# CAPNS1 (Calpain small subunit 1) in Macaca mulatta

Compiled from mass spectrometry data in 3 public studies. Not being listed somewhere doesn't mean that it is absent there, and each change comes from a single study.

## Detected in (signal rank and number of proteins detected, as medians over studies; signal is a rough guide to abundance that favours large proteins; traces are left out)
seminal plasma; #570 of 1600 (1 study)
primary visual cortex; #720 of 1200 (1 study)
dorsolateral prefrontal cortex; #690 of 1100 (1 study)
entorhinal cortex; #780 of 1300 (1 study)

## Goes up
albumin-depleted amniotic fluid from pregnant rhesus macaques; gestation day 110 vs day 85: 1.4× (n=7)